# Escherichia coli aaaT (L-amino acid N-acetyltransferase AaaT) [P46854]

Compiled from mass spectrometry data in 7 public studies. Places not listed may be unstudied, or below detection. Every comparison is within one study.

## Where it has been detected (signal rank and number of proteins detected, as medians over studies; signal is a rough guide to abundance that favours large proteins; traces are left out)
  cultured cells: no. 1200 of 2200 (4 studies, 760 to 1700)

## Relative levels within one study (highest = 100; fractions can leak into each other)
  fractions of cultured cells: membrane vesicles, gradient fraction 2 100, membrane vesicles, gradient fraction 11 94, membrane vesicles, gradient fraction 3 74, membrane vesicles, gradient fraction 10 70, down to membrane vesicles, gradient fraction 5 47

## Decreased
  uropathogenic Escherichia coli CFT073 cells grown in MOPS glucose minimal medium; aerobic vs anaerobic growth, wild type: quantified only in WT anaerobic (n=3)
  Escherichia coli K-12 MG1655 cells grown in MOPS glucose minimal medium; aerobic vs anaerobic growth, wild type: 2.7x (n=3)
  Escherichia coli K-12 MG1655 cultures; 5x rnpA49 amplification vs rnpA49 parent, both at 40 C: 1.5x (n=2)